Homo sapiens 14-3-3 protein sigma (SFN) (entries 1 to 286 of 858)

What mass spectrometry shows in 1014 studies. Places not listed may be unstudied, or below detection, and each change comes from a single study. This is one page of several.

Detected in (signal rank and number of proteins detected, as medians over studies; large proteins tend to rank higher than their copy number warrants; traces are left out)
urothelial cells  rank 14 of 7500 (1 study)
skin organoid epidermis  rank 14 of 7100 (1 study)
HGEK-16 gingival keratinocytes (Homo sapiens with Aggregatibacter aphrophilus)  rank 10 of 3300 (1 study)
urothelial cells (Homo sapiens with BK polyomavirus)  rank 16 of 7500 (1 study)
epidermis of skin equivalent  rank 12 of 3700 (1 study)
stratum corneum  rank 12 of 3500 (1 study)
HGEK-16 gingival keratinocytes (Homo sapiens with Aggregatibacter actinomycetemcomitans)  rank 13 of 3300 (1 study)
organotypic epidermis  rank 19 of 6700 (1 study)
KM12SM cells  rank 19 of 6700 (1 study)
HGEK-16 gingival keratinocytes  rank 13 of 3100 (1 study)
epidermal keratinocytes  rank 15 of 2900 (3 studies, 8 to 390)
HGEK-16 gingival keratinocytes (Homo sapiens with Aggregatibacter aphrophilus with Aggregatibacter actinomycetemcomitans)  rank 16 of 3300 (1 study)
bronchial epithelial cells (Homo sapiens with Severe acute respiratory syndrome coronavirus 2)  rank 22 of 5400 (1 study)
oral squamous cell carcinoma  rank 21 of 4600 (1 study)
bronchial epithelial cells (Homo sapiens with Severe acute respiratory syndrome-related coronavirus)  rank 24 of 5400 (1 study)
bronchial epithelial cells  rank 20 of 3700 (3 studies, 8 to 120)
dermal interstitial fluid  rank 12 of 1300 (1 study)
OKF6/TERT1 cells  rank 22 of 4100 (1 study)
JSQ-3 cells  rank 21 of 3300 (1 study)
pancreatic β-like cell spheroids  rank 18 of 2400 (1 study)
head and neck squamous cell carcinoma tumor  rank 36 of 9200 (1 study)
HBEC3-KT cells  rank 26 of 4600 (1 study)
N/TERT keratinocytes  rank 27 of 4700 (1 study)
esophageal epithelium  rank 21 of 2500 (1 study)
keratinocytes  rank 28 of 4100 (6 studies, 4 to 150)
pheochromocytoma cells  rank 26 of 3600 (1 study)
oral squamous cell carcinoma tissue  rank 18 of 1700 (1 study)
BxPC-3 cells  rank 26 of 2800 (4 studies, 10 to 46)
HaCaT cells (Homo sapiens with Human alphaherpesvirus 1)  rank 37 of 5800 (1 study)
KM12C cells  rank 42 of 6800 (1 study)
SQ20B cells  rank 30 of 3200 (1 study)
alveolar type 2 epithelial cells  rank 27 of 2600 (1 study)
HPDE cells  rank 28 of 2500 (1 study)
buccal epithelial cells  rank 12 of 440 (1 study)
VL-17A cells  rank 46 of 6100 (1 study)
A431/CCKBR cells  rank 36 of 3500 (1 study)
PANC-1 and stellate cell co-culture  rank 29 of 2200 (1 study)
A431 cells  rank 49 of 6200 (4 studies, 15 to 340)
gingiva  rank 24 of 1400 (1 study)
C3A cells  rank 40 of 3400 (1 study)
H1944 cells  rank 36 of 2700 (1 study)
epidermis  rank 29 of 1400 (6 studies, 18 to 120)
limbal epithelial stem cells  rank 49 of 4100 (1 study)
patient-derived glioblastoma cells  rank 50 of 4100 (1 study)
tumor interstitial fluid  rank 30 of 1400 (2 studies, 7 to 52)
intestinal epithelial cell monolayers  rank 59 of 5500 (1 study)
SEM cells  rank 73 of 8100 (1 study)
HEK293 Flp-In cells  rank 77 of 8400 (1 study)
esophagus  rank 44 of 2800 (6 studies, 14 to 140)
skin dermal-epidermal junction  rank 27 of 920 (1 study)
HaCaT cells  rank 44 of 2300 (10 studies, middle half 32 to 75)
SW48 cells  rank 53 of 3400 (1 study)
LS1034 cells  rank 82 of 7900 (1 study)
bone marrow  rank 42 of 1900 (1 study)
EBC-1 cells  rank 70 of 5000 (2 studies, 62 to 79)
pancreatic ductal adenocarcinoma cells  rank 41 of 1400 (1 study)
SCaBER cells  rank 81 of 5400 (1 study)
HUVEC-CS cells  rank 85 of 5900 (1 study)
OE19 cells  rank 63 of 3200 (1 study)
SCC61 cells  rank 65 of 3300 (1 study)
skin  rank 52 of 2000 (15 studies, middle half 40 to 61)
SiHa cells (Homo sapiens with Human papillomavirus type 16)  rank 74 of 3900 (1 study)
gastric tumor tissue  rank 46 of 1500 (1 study)
hair shaft  rank 25 of 440 (3 studies, 16 to 46)
gastric tumor tissue immune cells  rank 49 of 1600 (1 study)
SCC13 cells  rank 84 of 4400 (1 study)
mammary epithelial and breast cancer cell lines  rank 86 of 4300 (1 study)
amnion  rank 63 of 2100 (1 study)
luminal progenitor cells  rank 110 of 5800 (1 study)
A549-ACE2 cells (Homo sapiens with Severe acute respiratory syndrome-related coronavirus)  rank 110 of 5700 (1 study)
H1975 cells  rank 78 of 3000 (1 study)
cervix  rank 31 of 460 (1 study)
medulla oblongata  rank 80 of 2900 (1 study)
ovarian tumor  rank 130 of 7300 (3 studies, 31 to 460)
enteroids  rank 120 of 6300 (1 study)
parietal cortex  rank 92 of 3700 (1 study)
Panc 10.05 cells  rank 110 of 5500 (1 study)
JHOC-5 cells  rank 130 of 6900 (2 studies, 120 to 140)
anus  rank 80 of 2600 (1 study)
trophoblast stem cells  rank 120 of 5200 (2 studies)
saliva (microbial community with Homo sapiens)  rank 60 of 1200 (2 studies, 57 to 62)
NCI-H2030 cells  rank 130 of 5600 (2 studies, 70 to 190)
gastric tumor stroma  rank 69 of 1500 (1 study)
AsPC-1 cells  rank 110 of 4000 (3 studies, 110 to 190)
epithelial cells  rank 95 of 2900 (1 study)
MCF10A cells  rank 100 of 3400 (11 studies, middle half 60 to 150)
SW1990 cells  rank 150 of 7000 (1 study)
high-grade glioma  rank 100 of 3500 (2 studies, 65 to 140)
prostate cancer organoids  rank 150 of 7100 (1 study)
NCI-H1568 cells  rank 150 of 7200 (1 study)
prostate cancer cells  rank 150 of 7100 (3 studies, 130 to 460)
nasal secretions  rank 69 of 1400 (1 study)
SKOV3-IP1 cells  rank 150 of 6300 (1 study)
ocular surface  rank 75 of 1600 (1 study)
N/TERT-1 keratinocytes  rank 160 of 6900 (1 study)
OVCAR-8 cells  rank 150 of 6000 (3 studies, 150 to 170)
uterine fluid  rank 100 of 2400 (1 study)
endometrium  rank 130 of 4000 (1 study)
HPAC cells  rank 110 of 2400 (3 studies, 100 to 140)
ovary  rank 100 of 2300 (1 study)
GP2d cells  rank 170 of 6200 (1 study)
DU145 cells  rank 170 of 6200 (2 studies, 150 to 200)
143B cells  rank 150 of 4500 (1 study)
lung endothelial cells  rank 210 of 8500 (1 study)
pancreatic duct-like organoids  rank 160 of 5200 (2 studies, 110 to 220)
Capan-2 cells  rank 110 of 2400 (3 studies, 93 to 300)
MDA-MB-468 cells  rank 180 of 5600 (5 studies, 170 to 690)
SCC-25 cells  rank 140 of 3300 (1 study)
pancreatic cancer cell lines  rank 140 of 3500 (1 study)
HCC1937 cells  rank 160 of 4100 (1 study)
DLD-1 cells  rank 160 of 4200 (8 studies, middle half 110 to 330)
ascending colon  rank 120 of 2300 (1 study)
melanoma tumor  rank 130 of 2700 (1 study)
SK-OV-3 cells  rank 160 of 3900 (5 studies, 120 to 490)
Huh7 xenograft tumor (Homo sapiens with Mus musculus)  rank 170 of 4400 (1 study)
thyroid  rank 120 of 2100 (2 studies, 28 to 200)
sonicate fluid  rank 81 of 1000 (1 study)
prostate  rank 130 of 2500 (4 studies, 28 to 490)
SK-HEP-1 cells  rank 160 of 3600 (1 study)
umbilical vein endothelial cells  rank 160 of 3500 (2 studies, 44 to 270)
EGI-1 cells  rank 200 of 5800 (1 study)
OE33 cells  rank 180 of 4600 (2 studies, 120 to 240)
CD8+ T cells  rank 120 of 2100 (3 studies, 58 to 140)
OECM-1 cells  rank 220 of 6700 (1 study)
prostate tumor orthograft (Homo sapiens with Mus musculus)  rank 150 of 3000 (1 study)
intestinal organoids  rank 94 of 1200 (2 studies, 72 to 120)
skin tumor  rank 220 of 6500 (1 study)
A1847 cells  rank 180 of 4400 (1 study)
tonsil  rank 170 of 3600 (2 studies, 150 to 180)
A549-ACE2 cells (Homo sapiens with Severe acute respiratory syndrome coronavirus 2)  rank 210 of 5700 (3 studies, 130 to 380)
cerebellar cortex  rank 79 of 790 (1 study)
RPMI-8226 cells  rank 220 of 6200 (2 studies, 180 to 260)
gingival crevicular fluid  rank 84 of 880 (1 study)
colon cancer cells  rank 220 of 6100 (1 study)
KYSE-270 cells  rank 260 of 8300 (1 study)
BEAS-2B cells  rank 140 of 2500 (3 studies, 9 to 310)
ERα-CALUX cells  rank 200 of 4700 (1 study)
seminal vesicle  rank 120 of 1800 (1 study)
saliva  rank 68 of 530 (16 studies, middle half 45 to 100)
U2OS cells  rank 200 of 4800 (20 studies, middle half 100 to 300)
intestine  rank 140 of 2200 (1 study)
gastric cancer cell lines  rank 260 of 7500 (1 study)
HepaRG cells  rank 140 of 2200 (2 studies, 100 to 180)
nasal epithelium ALI culture (Homo sapiens with Severe acute respiratory syndrome coronavirus 2)  rank 200 of 4300 (1 study)
colon goblet cells  rank 250 of 6800 (1 study)
MFM223 and MDA-MB-231 cells  rank 260 of 6900 (1 study)
Huh-7 Lunet cells  rank 160 of 2700 (1 study)
sputum  rank 140 of 1800 (3 studies, 67 to 740)
tear fluid  rank 140 of 2100 (8 studies, middle half 120 to 180)
HCT116 cells  rank 230 of 5100 (34 studies, middle half 140 to 360)
pancreatic stellate cells  rank 160 of 2600 (2 studies, 53 to 280)
mature scar  rank 120 of 1400 (1 study)
gingival crevicular fluid (Homo sapiens with microbial community)  rank 160 of 2500 (1 study)
cortical neurons  rank 150 of 2200 (1 study)
CaOV3 cells  rank 240 of 5000 (1 study)
H4 neuroglioma cells  rank 200 of 3500 (1 study)
Purkinje cells  rank 200 of 3400 (1 study)
subplate  rank 97 of 830 (1 study)
lung alveoli  rank 140 of 1700 (1 study)
LM3 cells  rank 250 of 5300 (1 study)
epithelium overlying fibroblastic foci  rank 170 of 2500 (1 study)
CuFi-5 cells  rank 210 of 3700 (1 study)
colon submucosa/wall  rank 190 of 3000 (1 study)
upper respiratory tract swabs (Homo sapiens with Severe acute respiratory syndrome coronavirus 2)  rank 120 of 1200 (1 study)
BT12 cells  rank 170 of 2400 (1 study)
Caki-2 cells  rank 160 of 2100 (2 studies, 80 to 250)
AGS cells  rank 260 of 5300 (3 studies, 130 to 330)
BeWo b30 cells  rank 230 of 4000 (1 study)
H292 cells  rank 150 of 1700 (1 study)
LNCaP AI cells  rank 310 of 6700 (1 study)
dermis  rank 180 of 2300 (3 studies, 69 to 300)
cultured breast cell line  rank 320 of 6900 (1 study)
SW480 and SW620 cells  rank 230 of 3700 (1 study)
colon mucosa  rank 230 of 3700 (4 studies, 130 to 700)
intestinal organoid monolayers (Homo sapiens with microbial community)  rank 300 of 6300 (1 study)
NCI-H1975 cells  rank 290 of 5500 (2 studies, 250 to 320)
urothelial tumor cells  rank 240 of 3700 (1 study)
skin mast cells  rank 210 of 2900 (1 study)
SiHa cells  rank 150 of 1400 (1 study)
ABC-1 cells  rank 230 of 3300 (1 study)
HCT-15 cells  rank 300 of 5900 (2 studies, 30 to 580)
melanoma  rank 310 of 6100 (2 studies, 290 to 320)
A549-ACE2 cells  rank 300 of 5700 (3 studies, 90 to 430)
MelJuSo cells  rank 280 of 5000 (2 studies, 120 to 440)
nasal epithelium ALI culture  rank 260 of 4300 (1 study)
tear fluid and conjunctival cells  rank 130 of 1100 (1 study)
dental plaque (microbial community with Homo sapiens)  rank 200 of 2500 (1 study)
RPTEC/TERT1 cells  rank 230 of 3300 (2 studies, 220 to 240)
22Rv1 cells  rank 290 of 5100 (8 studies, middle half 170 to 390)
kidney stone  rank 83 of 400 (1 study)
A549 cells (Homo sapiens with Influenza B virus)  rank 310 of 5300 (1 study)
air-liquid interface bronchial epithelial cultures (Homo sapiens with Rhinovirus C)  rank 190 of 1900 (1 study)
lung airway cells  rank 170 of 1500 (1 study)
3D intestinal model (Homo sapiens with Entamoeba histolytica)  rank 150 of 1200 (1 study)
BT-20 cells  rank 340 of 6000 (2 studies, 280 to 400)
inner limiting membrane  rank 110 of 670 (1 study)
PC-3 cells  rank 320 of 5200 (11 studies, middle half 130 to 550)
LS180 cells  rank 460 of 11000 (1 study)
occipital cortex  rank 270 of 3800 (1 study)
SK-N-BE(2) cells  rank 330 of 5700 (2 studies, 220 to 440)
Merkel cell carcinoma xenograft tumor (Homo sapiens with Mus musculus)  rank 460 of 11000 (1 study)
breast milk  rank 96 of 460 (1 study)
jejunal enteroids  rank 370 of 6700 (1 study)
microglia  rank 390 of 7200 (1 study)
HFF-1 cells (Homo sapiens with Monkeypox virus)  rank 250 of 3000 (1 study)
KM12L4a cells  rank 340 of 5600 (1 study)
SUM159PT cells  rank 340 of 5600 (6 studies, 240 to 1500)
vagina (microbial community with Homo sapiens)  rank 110 of 520 (1 study)
HEK293A cells  rank 310 of 4400 (1 study)
SW480 cells  rank 380 of 6500 (9 studies, middle half 180 to 440)
H226 cells  rank 270 of 3100 (1 study)
3D intestinal model  rank 160 of 1100 (1 study)
IGROV1 cells  rank 350 of 5200 (1 study)
ChiPS4 cells  rank 300 of 3900 (1 study)
C-33 A cells  rank 180 of 1400 (1 study)
distal colon  rank 200 of 1600 (1 study)
SW1463 cells  rank 460 of 8600 (1 study)
gingival epithelial cells  rank 170 of 1100 (1 study)
proximal colon  rank 200 of 1600 (1 study)
CD4+ CAR-T cells  rank 360 of 5100 (1 study)
Huh1 cells  rank 390 of 5900 (2 studies, 330 to 450)
metastatic tumor  rank 230 of 2100 (1 study)
honeycomb cyst airway  rank 310 of 3500 (1 study)
A549 cells (Homo sapiens with Influenza A virus)  rank 430 of 7100 (4 studies, 110 to 1800)
placenta  rank 240 of 2100 (2 studies, 120 to 350)
NCI-H660 cells  rank 510 of 9500 (1 study)
A549-hACE2 cells (Homo sapiens with Severe acute respiratory syndrome coronavirus 2)  rank 430 of 6700 (1 study)
PeTa cells  rank 320 of 3700 (1 study)
sweat  rank 160 of 920 (2 studies, 160 to 170)
pancreatic tumor  rank 380 of 5100 (4 studies, 240 to 660)
WaGa cells (Homo sapiens with Merkel cell polyomavirus)  rank 350 of 4200 (1 study)
cerebellar white matter  rank 160 of 890 (1 study)
adipose tissue mast cells  rank 300 of 3000 (1 study)
MCF7 cells  rank 360 of 4200 (37 studies, middle half 140 to 530)
brain  rank 370 of 4500 (2 studies, 240 to 510)
Hs 766T cells  rank 270 of 2400 (2 studies, 220 to 330)
A549 cells (Homo sapiens with Severe acute respiratory syndrome coronavirus 2)  rank 360 of 4100 (4 studies, 94 to 420)
HT-29 cells  rank 490 of 7500 (5 studies, 330 to 560)
A549-hACE2 cells  rank 470 of 6700 (1 study)
skin epidermis  rank 89 of 240 (1 study)
cardiac organoids  rank 470 of 6600 (1 study)
thyroid gland  rank 300 of 2700 (2 studies, 180 to 430)
T47D cells  rank 410 of 4800 (7 studies, 260 to 2000)
A549 cells  rank 460 of 6200 (33 studies, middle half 290 to 700)
urothelial tumoroids  rank 370 of 3800 (1 study)
cerebral organoids  rank 410 of 4700 (4 studies, 220 to 1200)
QH cells  rank 360 of 3500 (1 study)
TT cells  rank 540 of 8100 (1 study)
A549 cells (Homo sapiens with Simian adenovirus Y25 with Severe acute respiratory syndrome coronavirus 2)  rank 490 of 6400 (1 study)
HSC-6 cells  rank 350 of 3200 (1 study)
Panc-1 cells  rank 460 of 5600 (8 studies, middle half 240 to 660)
colorectal tumor  rank 390 of 4000 (5 studies, 220 to 1500)
induced hepatocytes  rank 470 of 5900 (1 study)
NUGC cells  rank 300 of 2200 (1 study)
MDA-MB-231 cells  rank 410 of 4300 (38 studies, middle half 210 to 680)
colorectal cancer organoids  rank 430 of 4600 (4 studies, 180 to 810)
transplanted colon organoids  rank 430 of 4700 (1 study)
CFPAC-1 cells  rank 290 of 2200 (2 studies, 150 to 440)
choroid plexus organoids  rank 500 of 6300 (1 study)
cultured cancer cells  rank 580 of 8300 (1 study)
iPSC-derived astrocytes  rank 540 of 6800 (2 studies, 300 to 780)
LS174T cells  rank 450 of 4700 (2 studies, 390 to 510)
SaOS-2 cells  rank 560 of 7000 (1 study)
2102Ep cells  rank 380 of 3200 (1 study)
bone marrow stromal stem cells  rank 410 of 3700 (1 study)
terminal ileum  rank 260 of 1500 (1 study)
A-498 cells  rank 490 of 5300 (2 studies, 350 to 640)
MKN cells  rank 320 of 2200 (1 study)
skin-derived mast cells  rank 440 of 4100 (1 study)
seminal plasma  rank 200 of 780 (1 study)
HCC38 cells  rank 220 of 960 (1 study)
colon organoids  rank 420 of 3300 (3 studies, 190 to 460)
patient-derived tumoroids  rank 590 of 6600 (1 study)
JeKo-1 cells  rank 550 of 5500 (1 study)
Calu-3 cells  rank 630 of 7400 (2 studies, 400 to 860)
A549 cells (Homo sapiens with Human adenovirus C serotype 5)  rank 560 of 5600 (1 study)
semen  rank 270 of 1300 (2 studies, 230 to 310)
kidney tubular epithelial cells  rank 720 of 9200 (1 study)
colon  rank 450 of 3500 (10 studies, middle half 250 to 640)
COR-L24 cells  rank 690 of 8500 (1 study)
HT-1080 cells  rank 540 of 5000 (3 studies, 100 to 5100)
temporal lobe  rank 470 of 3800 (1 study)
T24 cells  rank 510 of 4400 (4 studies, 150 to 690)
meningioma  rank 360 of 2100 (1 study)
SNU-C5 cells (Homo sapiens with Escherichia coli)  rank 760 of 9100 (1 study)
iPSC-derived cardiac cells  rank 660 of 6800 (1 study)